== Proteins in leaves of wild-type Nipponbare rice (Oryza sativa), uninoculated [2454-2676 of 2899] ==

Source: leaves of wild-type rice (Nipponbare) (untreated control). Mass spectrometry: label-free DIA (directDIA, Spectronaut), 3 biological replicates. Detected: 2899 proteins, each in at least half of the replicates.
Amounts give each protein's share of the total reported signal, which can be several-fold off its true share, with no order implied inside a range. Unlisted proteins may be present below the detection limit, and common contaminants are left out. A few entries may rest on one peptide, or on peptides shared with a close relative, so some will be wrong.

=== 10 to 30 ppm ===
Probable calcium-transporting ATPase 6, plasma membrane-type (ACA6); Transcriptional adapter ADA2 (ADA2); APETALA2-like protein 1 (AP2-1); Acireductone dioxygenase 4 (ARD4); Auxin response factor 12 (ARF12); Acyl transferase 10 (AT10); Acyl transferase 5 (AT5); COBRA-like protein 5 (BC1); Calcium/calmodulin-dependent serine/threonine-protein kinase 1 (CAMK1); Cytochrome c biogenesis protein CCS1, chloroplastic (CCS1); Probable cellulose synthase A catalytic subunit 6 [UDP-forming] (CESA6); Chitinase 6 (Cht6); Beta-fructofuranosidase, insoluble isoenzyme 2 (CIN2); Cytokinin dehydrogenase 11 (CKX11); Calcium-dependent protein kinase 3 (CPK3); F-box/LRR-repeat MAX2 homolog (D3); Deoxymugineic acid synthase 1 (DMAS1); Protein G1-like9 (G1L9); Very-long-chain aldehyde decarbonylase GL1-1 (GL1-1); Probable beta-1,4-xylosyltransferase GT43A (GT43A); Probable potassium transporter 2 (HAK2); 17.9 kDa class I heat shock protein (HSP17.9A); 18.9 kDa heat shock protein (HSP18.9); Kinesin-like protein KIN-14C (KIN14C/KIN14K).
Lipoyl synthase, mitochondrial (LIP1); Expressed protein (LOC_Os03g01710); Expressed protein (LOC_Os03g02020); Valine--tRNA ligase, mitochondrial (LOC_Os03g02100); Plastocyanin-like domain containing protein, expressed (LOC_Os03g02400); Os03g0119300 protein (LOC_Os03g02750); C-terminal binding protein (LOC_Os03g03460); MT-A70 family protein, expressed (LOC_Os03g05420); Associated with HOX family protein, expressed (LOC_Os03g06930); Nucleoporin family protein, putative, expressed (LOC_Os03g07580); Copper-translocating P-type ATPase family protein, expressed (LOC_Os03g08070); Mitochondrial carrier protein, expressed (LOC_Os03g09110); Acetyltransferase, GNAT family protein, expressed (LOC_Os03g09860); Integral membrane family protein, putative, expressed (LOC_Os03g11590); DnaK protein, expressed (LOC_Os03g11910); glucan endo-1,3-beta-D-glucosidase (LOC_Os03g12140); Arogenate dehydratase (LOC_Os03g17730); aminopyrimidine aminohydrolase (LOC_Os03g19390); Enoyl-CoA hydratase/isomerase family protein, expressed (LOC_Os03g19680); GPN-loop GTPase (LOC_Os03g19870); YTH domain-containing family protein (LOC_Os03g20180); Expressed protein (LOC_Os03g20530); Expressed protein (LOC_Os03g21640); Expressed protein (LOC_Os03g22210).
PWWP domain containing protein, expressed (LOC_Os03g24339); Methyltransferase (LOC_Os03g26200); 40S ribosomal protein S9, putative (LOC_Os03g26229); F-actin-capping protein subunit beta (LOC_Os03g26450); Expressed protein (LOC_Os03g27019); ICE-like protease p20 domain containing protein, expressed (LOC_Os03g27120); Os03g0392300 protein (LOC_Os03g27450); Os03g0401100 protein (LOC_Os03g28300); beta-aspartyl-peptidase (LOC_Os03g40070); Os03g0608700 protein (LOC_Os03g41200); LIM domain-containing protein, putative, expressed (LOC_Os03g42820); Os03g0633900 protein (LOC_Os03g43420); Pattern formation protein EMB30, putative, expressed (LOC_Os03g46330); RanBP1 domain containing protein, expressed (LOC_Os03g46480); Os03g0685600 protein (LOC_Os03g48090); Oxidoreductase, 2OG-Fe oxygenase family protein, expressed (LOC_Os03g48430); Expressed protein (LOC_Os03g48626); MAPEG family protein, expressed (LOC_Os03g50130); Protein kinase, putative, expressed (LOC_Os03g51020); Expressed protein (LOC_Os03g51640); Protein transport protein SEC23 (LOC_Os03g53140); Aldose 1-epimerase family protein, expressed (LOC_Os03g53710); Expressed protein (LOC_Os03g56620); Protein FAR1-RELATED SEQUENCE (LOC_Os03g56630).
AP complex subunit sigma (LOC_Os03g57040); Amine oxidase, putative, expressed (LOC_Os03g57070); Expressed protein (LOC_Os03g57160); Expressed protein (LOC_Os03g57300); Os03g0790500 protein (LOC_Os03g57640); E2 ubiquitin-conjugating enzyme (LOC_Os03g57790); BTB/POZ domain containing protein, expressed (LOC_Os03g57854); Uncharacterized protein (LOC_Os03g59280); Os03g0809100 protein (LOC_Os03g59450); protein-serine/threonine phosphatase (LOC_Os03g59530); non-specific serine/threonine protein kinase (LOC_Os03g61010); Expressed protein (LOC_Os03g61560); aspartate kinase (LOC_Os03g63330); Expressed protein (LOC_Os03g63670); La domain containing protein, expressed (LOC_Os03g64190); Expressed protein (LOC_Os03g64320); Peroxidase (LOC_Os06g48030); Cytochrome P450 (LOC_Os09g26980); Mediator of RNA polymerase II transcription subunit 20 (LOC_Os09g27140); NADH-dependent oxidoreductase 2, putative, expressed (LOC_Os10g02490); RNA recognition motif family protein, expressed (LOC_Os10g08570); Os10g0370700 protein (LOC_Os10g22560); Leucine-rich repeat transmembrane protein kinase, putative, expressed (LOC_Os10g25090); Aminotransferase, classes I and II family protein, expressed (LOC_Os10g34350).
Uncharacterized ACR, COG1678 family protein, expressed (LOC_Os10g34390); Cytochrome P450 family protein, expressed (LOC_Os10g34480); Myosin head family protein, expressed (LOC_Os10g34710); Os10g0491000 protein (LOC_Os10g34930); Glycosyltransferase, putative, expressed (LOC_Os10g35020); Os10g0518100 protein (LOC_Os10g37410); Zinc finger, C3HC4 type family protein, expressed (LOC_Os10g39450); Nitrate/chlorate transporter, putative, expressed (LOC_Os10g40600); Casein kinase II subunit beta (LOC_Os10g41520); C2 domain-containing protein, putative, expressed (LOC_Os10g41560); (RAP Annotation release2) NERD domain containing protein (LOC_Os10g42630); Os10g0579200 protein (LOC_Os10g42830); Latex-abundant protein, putative, expressed (LOC_Os11g04010); Glycosyltransferase (LOC_Os11g04860); Os11g0146500 protein (LOC_Os11g04930); Retrotransposon protein, putative, unclassified (LOC_Os11g05030); Purple acid phosphatase (LOC_Os11g05400); AT5g09850/MYH9_6 (LOC_Os11g06650); Peroxidase (LOC_Os11g10460); Expressed protein (LOC_Os11g11330); Diphthamide biosynthesis protein 2 containing protein, expressed (LOC_Os11g16430); Expressed protein (LOC_Os11g19250); RNA helicase (LOC_Os11g20554); Glycosyltransferase (LOC_Os11g25454).
Flavonol 3-O-glucosyltransferase, putative, expressed (LOC_Os11g26950); Disease resistance protein RPM1, putative (LOC_Os11g29030); Transferase family protein, putative, expressed (LOC_Os11g31090); Os11g0528500 protein (LOC_Os11g32500); S-acyltransferase (LOC_Os11g34860); Leucine Rich Repeat family protein, expressed (LOC_Os11g37050); Glutathione S-transferase, N-terminal domain containing protein, expressed (LOC_Os11g37730); Os11g0644600 protein (LOC_Os11g42490); NB-ARC domain containing protein (LOC_Os11g42770); Auxin-repressed protein-like protein ARP1, putative, expressed (LOC_Os11g44810); Protein kinase domain containing protein, expressed (LOC_Os11g45540); Expressed protein (LOC_Os12g01449); GATA zinc finger family protein, expressed (LOC_Os12g07120); Sodium Bile acid symporter family protein, expressed (LOC_Os12g07270); Expressed protein (LOC_Os12g07300); Expressed protein (LOC_Os12g08790); Expressed protein (LOC_Os12g17830); Pentatricopeptide, putative, expressed (LOC_Os12g18640); acetylserotonin O-methyltransferase (LOC_Os12g25490); Expressed protein (LOC_Os12g27994); S-acyltransferase (LOC_Os12g29560); Os12g0527800 protein (LOC_Os12g34330); Phosphoinositide phospholipase C (LOC_Os12g37560); non-specific serine/threonine protein kinase (LOC_Os12g37570).
Metallopeptidase family M24 containing protein, expressed (LOC_Os12g37640); Early-responsive to dehydration protein, putative, expressed (LOC_Os12g39320); Os12g0597300 protein (LOC_Os12g40530); Target of rapamycin complex subunit LST8 (LST8); Protein MOTHER of FT and TFL1 homolog 1 (MFT1); Mitogen-activated protein kinase 3 (MPK3/MPK4); Transcription factor MYBS3 (MYBS3); Thioredoxin H4-1 (Os01g0168200); Putative ataxin-3 homolog (Os01g0851400); Probable glucuronosyltransferase Os01g0926600 (Os01g0926600); Zinc finger CCCH domain-containing protein 15 (Os02g0301000); Thioredoxin-like 4, chloroplastic (Os02g0567100); Probable mannose-1-phosphate guanylyltransferase 1 (Os03g0268400); Protein IN2-1 homolog A (Os03g0283200); tRNA-dihydrouridine(47) synthase [NAD(P)(+)]-like (Os04g0117600); Putative NAD kinase 3 (Os05g0388400); Transcription termination factor MTERF4, chloroplastic (Os05g0404000); Translation factor GUF1 homolog, mitochondrial (Os06g0144800); PHD finger protein ALFIN-LIKE 9 (Os07g0608400); Lysine-specific histone demethylase 1 homolog 2 (Os08g0143400); Putative zinc finger CCCH domain-containing protein 57 (Os08g0491700); Pyruvate dehydrogenase E1 component subunit beta-3, chloroplastic (Os12g0616900); Protein disulfide isomerase-like 1-5 (PDIL1-5); Protein disulfide isomerase-like 5-1 (PDIL5-1).
Regulatory-associated protein of TOR 2 (RAPTOR2); Transcription factor RF2b (RF2b); Homeobox-leucine zipper protein ROC3 (ROC3); Secretory carrier-associated membrane protein 1 (SCAMP1); Serine decarboxylase 1 (SDC1); 24-methylenesterol C-methyltransferase 2 (Smt2-1); Sialyltransferase-like protein 4 (STLP4); Transmembrane and coiled-coil domain-containing protein STS1 (STS1); Bidirectional sugar transporter SWEET16 (SWEET16); Transcription initiation factor TFIID subunit 1 (TAF1); Transcription initiation factor IIB (TFIIB); Tubulin alpha-2 chain (TUBA); Inactive ubiquitin-specific protease 5 (UBP5); Membrane-associated protein VIPP1, chloroplastic (VIPP1); Ribosome biogenesis protein WDR12 homolog (WDR12); Xylan O-acetyltransferase 6 (XOAT6); Probable metal-nicotianamine transporter YSL9 (YSL9); Zinc-finger homeodomain protein 9 (ZHD9).

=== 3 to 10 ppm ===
Brassinosteroid LRR receptor kinase BRI1 (BRI1); Calcineurin B-like protein 3 (CBL3/CBL6/CBL2); Cation-chloride cotransporter 1 (CCC1); Probable calcium-binding protein CML27 (CML27); Double-stranded RNA-binding protein 4 (DRB4); FT-interacting protein 7 (FTIP7); Iron-sulfur cluster assembly protein 1 (ISU1); Associated with HOX family protein, expressed (LOC_Os03g03260); ABC transporter family protein, putative, expressed (LOC_Os03g06139); ubiquitinyl hydrolase 1 (LOC_Os03g09080); Elongator complex protein 5 (LOC_Os03g10460); Expressed protein (LOC_Os03g17950); Transmembrane protein G5p, putative, expressed (LOC_Os03g18080); GWT1 family protein, expressed (LOC_Os03g26090); DnaJ domain containing protein, expressed (LOC_Os03g28310); JmjC domain containing protein, expressed (LOC_Os03g31594); Os03g0618300 protein (LOC_Os03g42130); GPI mannosyltransferase 1 (LOC_Os03g46750); Cell differentiation protein rcd1, putative, expressed (LOC_Os03g57130); Targeting protein for Xklp2 containing protein, expressed (LOC_Os03g58480); Protease inhibitor/seed storage/LTP family protein (LOC_Os03g58670); Os10g0136500 protein (LOC_Os10g04730); Expressed protein (LOC_Os10g37430); non-specific serine/threonine protein kinase (LOC_Os11g01740); Major facilitator superfamily antiporter, putative (LOC_Os11g04060); Expressed protein (LOC_Os11g04950); Os11g0176100 protein (LOC_Os11g07490); C2 domain, putative (LOC_Os11g08090); Bifunctional dihydrofolate reductase-thymidylate synthase (LOC_Os11g29390).
OBERON-like protein (LOC_Os12g32980); CRS2-associated factor 1, chloroplastic (Os01g0495900); Probable inactive methyltransferase Os04g0175900 (Os04g0175900); Zinc finger CCCH domain-containing protein 27 (Os04g0394300); B3 domain-containing protein Os07g0563300 (Os07g0563300); Pyruvate kinase 2, cytosolic (Os12g0145700); Transcription factor RF2a (RF2a); Guanine nucleotide-binding protein subunit gamma 2 (RGG2).